**Keratin and keratin-associated proteins in human hair shafts**

Single human hair shafts were washed with organic solvent and detergent, cut into segments, and solubilised by bead milling in detergent with reducing agent before trypsin digestion. Peptides were matched only against a curated database of keratins and keratin-associated proteins (KAPs) from a panel of mammals, so other proteins cannot appear. Hair shafts are built from type I and type II hair (cuticular) keratins, which form intermediate filaments, embedded in a matrix of cysteine- or glycine/tyrosine-rich KAPs.

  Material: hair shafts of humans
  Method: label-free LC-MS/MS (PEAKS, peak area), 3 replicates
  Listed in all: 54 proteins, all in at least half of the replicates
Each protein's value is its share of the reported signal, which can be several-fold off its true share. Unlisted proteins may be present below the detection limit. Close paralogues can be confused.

XP_054189173.1 (keratin, type I cuticular Ha4 isoform X1): 110000 ppm; XP_005268923.1 (keratin, type II cuticular Hb6 isoform X1): 100000 ppm; KRT85 (Keratin, type II cuticular Hb5) [P78386]: 83000 ppm; KRT34 (Keratin, type I cuticular Ha4) [O76011]: 74000 ppm; KRT31 (Keratin, type I cuticular Ha1) [Q15323]: 70000 ppm; KRTAP3-1 (Keratin-associated protein 3-1) [Q9BYR8]: 69000 ppm; KRT33B (Keratin, type I cuticular Ha3-II) [Q14525]: 66000 ppm; KRTAP9-3 (Keratin-associated protein 9-3) [Q9BYQ3]: 38000 ppm; KRTAP1-5 (Keratin-associated protein 1-5) [Q9BYS1]: 38000 ppm; KRTAP9-4 (Keratin-associated protein 9-4) [Q9BYQ2]: 28000 ppm; KRT33A (Keratin, type I cuticular Ha3-I) [O76009]: 27000 ppm; KRT83 (Keratin, type II cuticular Hb3) [P78385]: 23000 ppm; KRTAP3-2 (Keratin-associated protein 3-2) [Q9BYR7]: 19000 ppm; KRTAP1-3 (Keratin-associated protein 1-3) [Q8IUG1]: 18000 ppm; KRTAP1-1 (Keratin-associated protein 1-1) [Q07627]: 17000 ppm; KRTAP3-3 (Keratin-associated protein 3-3) [Q9BYR6]: 16000 ppm; KRT35 (Keratin, type I cuticular Ha5) [Q92764]: 12000 ppm; KRT82 (Keratin, type II cuticular Hb2) [Q9NSB4]: 9400 ppm; XP_054185556.1 (keratin, type I cuticular Ha3-I isoform X1): 8200 ppm; KRTAP4-3 (Keratin-associated protein 4-3) [Q9BYR4]: 7300 ppm; KRTAP4-9 (Keratin-associated protein 4-9) [Q9BYQ8]: 4800 ppm; KRTAP11-1 (Keratin-associated protein 11-1) [Q8IUC1]: 4400 ppm; KRT39 (Keratin, type I cytoskeletal 39) [Q6A163]: 4200 ppm; KRTAP16-1 (Keratin-associated protein 16-1) [A8MUX0]: 3800 ppm; KRTAP4-4 (Keratin-associated protein 4-4) [Q9BYR3]: 3800 ppm; KRTAP4-6 (Keratin-associated protein 4-6) [Q9BYQ5]: 3600 ppm; KRT32 (Keratin, type I cuticular Ha2) [Q14532]: 3300 ppm; KRT81 (Keratin, type II cuticular Hb1) [Q14533]: 3000 ppm.
KRTAP2-1 (Keratin-associated protein 2-1) [Q9BYU5]: 2700 ppm; KRTAP4-7 (Keratin-associated protein 4-7) [Q9BYR0]: 1800 ppm; KRTAP2-2 (Keratin-associated protein 2-2) [Q9BYT5]: 1500 ppm; NP_149440.1 (keratin-associated protein 2-4): 1400 ppm; KRTAP12-1 (Keratin-associated protein 12-1) [P59990]: 920 ppm; KRTAP24-1 (Keratin-associated protein 24-1) [Q3LI83]: 890 ppm; KRT38 (Keratin, type I cuticular Ha8) [O76015]: 760 ppm; KRTAP10-12 (Keratin-associated protein 10-12) [P60413]: 710 ppm; KRTAP19-5 (Keratin-associated protein 19-5) [Q3LI72]: 610 ppm, detected in 2 of 3; KRTAP4-5 (Keratin-associated protein 4-5) [Q9BYR2]: 590 ppm; KRTAP10-10 (Keratin-associated protein 10-10) [P60014]: 560 ppm; KRTAP4-11 (Keratin-associated protein 4-11) [Q9BYQ6]: 470 ppm, detected in 2 of 3; KRTAP8-1 (Keratin-associated protein 8-1) [Q8IUC2]: 460 ppm, detected in 2 of 3; KRT37 (Keratin, type I cuticular Ha7) [O76014]: 310 ppm, detected in 2 of 3; KRT40 (Keratin, type I cytoskeletal 40) [Q6A162]: 260 ppm; XP_054185683.1 (keratin, type I cytoskeletal 40 isoform X2): 200 ppm; KRTAP4-1 (Keratin-associated protein 4-1) [Q9BYQ7]: 180 ppm; KRTAP10-5 (Keratin-associated protein 10-5) [P60370]: 170 ppm; KRT36 (Keratin, type I cuticular Ha6) [O76013]: 160 ppm; KRTAP10-7 (Keratin-associated protein 10-7) [P60409]: 140 ppm; KRT80 (Keratin, type II cytoskeletal 80) [Q6KB66]: 110 ppm; XP_005268733.1 (keratin, type II cytoskeletal 80 isoform X1): 93 ppm; KRTAP10-6 (Keratin-associated protein 10-6) [P60371]: 78 ppm, detected in 2 of 3; KRT16 (Keratin, type I cytoskeletal 16) [P08779]: 38 ppm, detected in 2 of 3; KRT5 (Keratin, type II cytoskeletal 5) [P13647]: 22 ppm; KRT14 (Keratin, type I cytoskeletal 14) [P02533]: 4.9 ppm, detected in 2 of 3.

Cuticular hair keratins dominate, led by the type I Ha4 (KRT34) and the type II Hb6 and Hb5 (KRT85), alongside KRT31 and KRT33A/B. Among matrix proteins, high-sulfur KAP3 and KAP1 and ultrahigh-sulfur KAP9 family members rank highest. Only keratins and KAPs were searched, so the ranking says nothing about non-keratin proteins in hair.